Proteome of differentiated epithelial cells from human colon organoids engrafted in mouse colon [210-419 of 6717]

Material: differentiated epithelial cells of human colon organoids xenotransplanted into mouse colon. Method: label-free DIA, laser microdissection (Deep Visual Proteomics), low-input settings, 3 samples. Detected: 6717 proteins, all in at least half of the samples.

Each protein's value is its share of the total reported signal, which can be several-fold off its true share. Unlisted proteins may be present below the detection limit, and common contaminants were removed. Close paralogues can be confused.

ARPC2, Actin-related protein 2/3 complex subunit 2; 0.068%
P4HB, Protein disulfide-isomerase; 0.068%
RPL13, Large ribosomal subunit protein eL13; 0.068%
ATP5F1C, ATP synthase F(1) complex subunit gamma, mitochondrial; 0.068%
RAB11B, Ras-related protein Rab-11B; 0.067%
C3, Complement C3; 0.067%
MYL9, Myosin regulatory light polypeptide 9; 0.067%
IDH2, Isocitrate dehydrogenase [NADP], mitochondrial; 0.067%
VDAC1, Non-selective voltage-gated ion channel VDAC1; 0.067%
GDI2, Rab GDP dissociation inhibitor beta; 0.066%
UGDH, UDP-glucose 6-dehydrogenase; 0.066%
LMAN2, Vesicular integral-membrane protein VIP36; 0.066%
HNRNPA3, Heterogeneous nuclear ribonucleoprotein A3; 0.066%
ATP5PO, ATP synthase peripheral stalk subunit OSCP, mitochondrial; 0.066%
AK3, GTP:AMP phosphotransferase AK3, mitochondrial; 0.066%
ANXA5, Annexin A5; 0.065%
EIF5A, Eukaryotic translation initiation factor 5A-1; 0.065%
GLUD1, Glutamate dehydrogenase 1, mitochondrial; 0.065%
ETHE1, Persulfide dioxygenase ETHE1, mitochondrial; 0.065%
PSME1, Proteasome activator complex subunit 1; 0.065%
POF1B, Protein POF1B; 0.064%
SPTAN1, Spectrin alpha chain, non-erythrocytic 1; 0.064%
RPS15A, Small ribosomal subunit protein uS8; 0.064%
DECR1, 2,4-dienoyl-CoA reductase [(3E)-enoyl-CoA-producing], mitochondrial; 0.064%
RPL23A, Large ribosomal subunit protein uL23; 0.064%
CTNNA1, Catenin alpha-1; 0.064%
GNG12, Guanine nucleotide-binding protein G(I)/G(S)/G(O) subunit gamma-12; 0.063%
SRSF6, Serine/arginine-rich splicing factor 6; 0.063%
AGR3, Anterior gradient protein 3; 0.062%
HSD17B10, 3-hydroxyacyl-CoA dehydrogenase type-2; 0.062%
SSR1, Translocon-associated protein subunit alpha; 0.062%
MAOA, Amine oxidase [flavin-containing] A; 0.062%
TXNDC5, Thioredoxin domain-containing protein 5; 0.061%
DSG2, Desmoglein-2; 0.061%
TMSB4X, Thymosin beta-4; 0.061%
RPL10A, Large ribosomal subunit protein uL1; 0.061%
COX7A2, Cytochrome c oxidase subunit 7A2, mitochondrial; 0.06%
DDX39B, Spliceosome RNA helicase DDX39B; 0.06%
VDAC2, Non-selective voltage-gated ion channel VDAC2; 0.06%
LRPPRC, Leucine-rich PPR motif-containing protein, mitochondrial; 0.059%
RPL19, Large ribosomal subunit protein eL19; 0.059%
HADHA, Trifunctional enzyme subunit alpha, mitochondrial; 0.059%
ANXA4, Annexin A4; 0.059%
HSPB1, Heat shock protein beta-1; 0.059%
CMPK1, UMP-CMP kinase; 0.059%
TST, Thiosulfate sulfurtransferase; 0.059%
RPS13, Small ribosomal subunit protein uS15; 0.059%
PYGB, Glycogen phosphorylase, brain form; 0.059%
ETFB, Electron transfer flavoprotein subunit beta; 0.059%
VCP, Transitional endoplasmic reticulum ATPase; 0.058%
MGST2, Microsomal glutathione S-transferase 2; 0.058%
ACTN1, Alpha-actinin-1; 0.058%
BGN, Biglycan; 0.058%
PPP3CA, Protein phosphatase 3 catalytic subunit alpha; 0.057%
ATP5PD, ATP synthase peripheral stalk subunit d, mitochondrial; 0.057%
RPL35A, Large ribosomal subunit protein eL33; 0.057%
LGALS1, Galectin-1; 0.057%
HINT1, Adenosine 5'-monophosphoramidase HINT1; 0.057%
RRBP1, Ribosome-binding protein 1; 0.057%
PPIB, Peptidyl-prolyl cis-trans isomerase B; 0.056%
NONO, Non-POU domain-containing octamer-binding protein; 0.056%
PTMA, Prothymosin alpha; 0.056%
PSMA7, Proteasome subunit alpha type-7; 0.056%
GOT2, Aspartate aminotransferase, mitochondrial; 0.056%
RPL7A, Large ribosomal subunit protein eL8; 0.055%
LRRC59, Leucine-rich repeat-containing protein 59; 0.055%
SFN, 14-3-3 protein sigma; 0.055%
PHB2, Prohibitin-2; 0.055%
COPB2, Coatomer subunit beta'; 0.055%
HNRNPM, Heterogeneous nuclear ribonucleoprotein M; 0.055%
DPYSL2, Dihydropyrimidinase-related protein 2; 0.055%
CNN1, Calponin-1; 0.055%
PCBP1, Poly(rC)-binding protein 1; 0.055%
CKB, Creatine kinase B-type; 0.054%
PDXDC1, Pyridoxal-dependent decarboxylase domain-containing protein 1; 0.054%
RPS16, Small ribosomal subunit protein uS9; 0.054%
GANAB, Neutral alpha-glucosidase AB; 0.054%
XRCC5, X-ray repair cross-complementing protein 5; 0.054%
DDX17, Probable ATP-dependent RNA helicase DDX17; 0.054%
CCT3, T-complex protein 1 subunit gamma; 0.053%
ITGA6, Integrin alpha-6; 0.053%
RPS18, Small ribosomal subunit protein uS13; 0.053%
CDH1, Cadherin-1; 0.053%
SRSF7, Serine/arginine-rich splicing factor 7; 0.053%
SET, Protein SET; 0.053%
RHOA, Transforming protein RhoA; 0.053%
ATP5IF1, ATPase inhibitor, mitochondrial; 0.052%
RPL17, Large ribosomal subunit protein uL22; 0.052%
ATP5PB, ATP synthase peripheral stalk subunit b, mitochondrial; 0.052%
HMGB1, High mobility group protein B1; 0.052%
S100P, Protein S100-P; 0.052%
OGDH, 2-oxoglutarate dehydrogenase complex component E1; 0.051%
CTSD, Cathepsin D; 0.051%
GNB1, Guanine nucleotide-binding protein G(I)/G(S)/G(T) subunit beta-1; 0.051%
HSP90AB4P, Putative heat shock protein HSP 90-beta 4; 0.051%
PARK7, Parkinson disease protein 7; 0.05%
CANX, Calnexin; 0.05%
CAPN1, Calpain-1 catalytic subunit; 0.05%
DSTN, Destrin; 0.05%
ARG1, Arginase-1; 0.05%
H1-0, Histone H1.0; 0.049%
SERPINB6, Serpin B6; 0.049%
RPL4, Large ribosomal subunit protein uL4; 0.049%
CYC1, Cytochrome c1, heme protein, mitochondrial; 0.049%
NANS, N-acetylneuraminate-9-phosphate synthase; 0.049%
SERPINB5, Serpin B5; 0.049%
BCAP31, B-cell receptor-associated protein 31; 0.049%
CKAP4, Cytoskeleton-associated protein 4; 0.049%
ACTR3, Actin-related protein 3; 0.048%
PRDX6, Peroxiredoxin-6; 0.048%
ANXA11, Annexin A11; 0.048%
COL5A2, Collagen alpha-2(V) chain; 0.048%
ACO2, Aconitate hydratase, mitochondrial; 0.048%
RAP1B, Ras-related protein Rap-1b; 0.048%
PKP2, Plakophilin-2; 0.047%
DNM2, Dynamin-2; 0.047%
PKP1, Plakophilin-1; 0.047%
FH, Fumarate hydratase, mitochondrial; 0.047%
CAT, Catalase; 0.047%
RTN4, Reticulon-4; 0.047%
RPS20, Small ribosomal subunit protein uS10; 0.046%
RPN1, Dolichyl-diphosphooligosaccharide--protein glycosyltransferase subunit 1; 0.046%
RPLP0, Large ribosomal subunit protein uL10; 0.046%
LYZ, Lysozyme C; 0.046%
AK2, Adenylate kinase 2, mitochondrial; 0.046%
PDIA6, Protein disulfide-isomerase A6; 0.046%
SDHA, Succinate dehydrogenase [ubiquinone] flavoprotein subunit, mitochondrial; 0.046%
PSMA4, Proteasome subunit alpha type-4; 0.046%
MDH1, Malate dehydrogenase, cytoplasmic; 0.046%
ARPC3, Actin-related protein 2/3 complex subunit 3; 0.046%
ETFA, Electron transfer flavoprotein subunit alpha, mitochondrial; 0.046%
DYNC1H1, Cytoplasmic dynein 1 heavy chain 1; 0.045%
HNRNPR, Heterogeneous nuclear ribonucleoprotein R; 0.045%
PEBP1, Phosphatidylethanolamine-binding protein 1; 0.045%
ATP5MG, ATP synthase F(0) complex subunit g, mitochondrial; 0.045%
VPS26A, Vacuolar protein sorting-associated protein 26A; 0.045%
YWHAQ, 14-3-3 protein theta; 0.045%
ADH5, Alcohol dehydrogenase class-3; 0.045%
KPNB1, Importin subunit beta-1; 0.044%
MYO1D, Unconventional myosin-Id; 0.044%
PGD, 6-phosphogluconate dehydrogenase, decarboxylating; 0.044%
HK1, Hexokinase-1; 0.044%
CALR, Calreticulin; 0.044%
SLC25A24, Mitochondrial adenyl nucleotide antiporter SLC25A24; 0.044%
DDOST, Dolichyl-diphosphooligosaccharide--protein glycosyltransferase 48 kDa subunit; 0.044%
PABPC1, Polyadenylate-binding protein 1; 0.043%
NMES1, Normal mucosa of esophagus-specific gene 1 protein; 0.043%
DLD, Dihydrolipoyl dehydrogenase, mitochondrial; 0.043%
TMED10, Transmembrane emp24 domain-containing protein 10; 0.043%
CCT2, T-complex protein 1 subunit beta; 0.043%
CAP1, Adenylyl cyclase-associated protein 1; 0.043%
PDHA1, Pyruvate dehydrogenase E1 component subunit alpha, somatic form, mitochondrial; 0.043%
VPS4B, Vacuolar protein sorting-associated protein 4B; 0.043%
MSL1, Male-specific lethal 1 homolog; 0.043%
APC2, Adenomatous polyposis coli protein 2; 0.043%
RAB5C, Ras-related protein Rab-5C; 0.042%
CCT6A, T-complex protein 1 subunit zeta; 0.042%
ANXA13, Annexin A13; 0.042%
ALDH1B1, Aldehyde dehydrogenase X, mitochondrial; 0.042%
SULT1A1, Sulfotransferase 1A1; 0.042%
EWSR1, RNA-binding protein EWS; 0.042%
FUBP1, Far upstream element-binding protein 1; 0.042%
CTNND1, Catenin delta-1; 0.042%
LUM, Lumican; 0.042%
COPG1, Coatomer subunit gamma-1; 0.042%
RPL23, Large ribosomal subunit protein uL14; 0.042%
SERPINB1, Leukocyte elastase inhibitor; 0.042%
RPL26, Large ribosomal subunit protein uL24; 0.042%
CAPNS1, Calpain small subunit 1; 0.041%
PSME2, Proteasome activator complex subunit 2; 0.041%
IMMT, MICOS complex subunit MIC60; 0.041%
CCT8, T-complex protein 1 subunit theta; 0.041%
RPL27, Large ribosomal subunit protein eL27; 0.041%
COPB1, Coatomer subunit beta; 0.041%
SUCLG2, Succinate--CoA ligase [GDP-forming] subunit beta, mitochondrial; 0.041%
PDIA4, Protein disulfide-isomerase A4; 0.041%
DSC2, Desmocollin-2; 0.04%
PSMB1, Proteasome subunit beta type-1; 0.04%
RPL29, Large ribosomal subunit protein eL29; 0.04%
ATP5ME, ATP synthase F(0) complex subunit e, mitochondrial; 0.04%
HSD11B2, 11-beta-hydroxysteroid dehydrogenase type 2; 0.04%
CBR1, Carbonyl reductase [NADPH] 1; 0.04%
NDUFC2, NADH dehydrogenase [ubiquinone] 1 subunit C2; 0.039%
SHMT2, Serine hydroxymethyltransferase, mitochondrial; 0.039%
H2BC26, Histone H2B type 3-B; 0.039%
ARHGDIA, Rho GDP-dissociation inhibitor 1; 0.039%
ACADS, Short-chain specific acyl-CoA dehydrogenase, mitochondrial; 0.039%
AKR1D1, Aldo-keto reductase family 1 member D1; 0.039%
PTBP1, Polypyrimidine tract-binding protein 1; 0.039%
HNRNPAB, Heterogeneous nuclear ribonucleoprotein A/B; 0.039%
CCT4, T-complex protein 1 subunit delta; 0.039%
MLEC, Malectin; 0.039%
TCP1, T-complex protein 1 subunit alpha; 0.038%
RPN2, Dolichyl-diphosphooligosaccharide--protein glycosyltransferase subunit 2; 0.038%
NIPSNAP2, Protein NipSnap homolog 2; 0.038%
AKR1B15, Aldo-keto reductase family 1 member B15; 0.038%
HLA-A, HLA class I histocompatibility antigen, A alpha chain; 0.038%
RPS10, Small ribosomal subunit protein eS10; 0.038%
RPL6, Large ribosomal subunit protein eL6; 0.038%
STIP1, Stress-induced-phosphoprotein 1; 0.038%
NDUFS1, NADH-ubiquinone oxidoreductase 75 kDa subunit, mitochondrial; 0.038%
PKP3, Plakophilin-3; 0.038%
RPS14, Small ribosomal subunit protein uS11; 0.038%
TM9SF2, Transmembrane 9 superfamily member 2; 0.038%
PTGES3, Prostaglandin E synthase 3; 0.038%
DES, Desmin; 0.037%
UQCRC2, Cytochrome b-c1 complex subunit 2, mitochondrial; 0.037%
RPL14, Large ribosomal subunit protein eL14; 0.037%
PSMA5, Proteasome subunit alpha type-5; 0.037%
FASN, Fatty acid synthase; 0.037%